# rplJ Large ribosomal subunit protein uL10 in Mycobacterium tuberculosis

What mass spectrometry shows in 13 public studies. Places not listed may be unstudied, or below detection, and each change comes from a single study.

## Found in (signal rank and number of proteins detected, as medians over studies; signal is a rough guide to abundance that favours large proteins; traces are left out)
cultured cells — no. 140 of 2000 (11 studies, middle half 110 to 270)

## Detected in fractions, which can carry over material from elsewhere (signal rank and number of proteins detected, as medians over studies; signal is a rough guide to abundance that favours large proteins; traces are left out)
cultured cells, inner membrane domain — no. 14 of 570 (1 study)

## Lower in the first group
acid stress pH 4.5 vs pH 6.5 — culture filtrate of Mycobacterium tuberculosis clinical isolate S169 cultures — 4.7x (n=3)